**B4DVM9 [histone H3]-trimethyl-L-lysine(4) demethylase, Homo sapiens**

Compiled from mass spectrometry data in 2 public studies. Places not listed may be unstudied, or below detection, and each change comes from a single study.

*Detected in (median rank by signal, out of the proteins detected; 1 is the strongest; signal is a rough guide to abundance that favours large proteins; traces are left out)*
• RKO cells — #5000 of 7400 (1 study)
• A549 cells — #5300 of 8200 (1 study)
• HEK293 cells — #5300 of 8200 (1 study)
• HepG2 cells — #5400 of 7800 (1 study)

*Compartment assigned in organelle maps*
• nucleus — HEK293 cells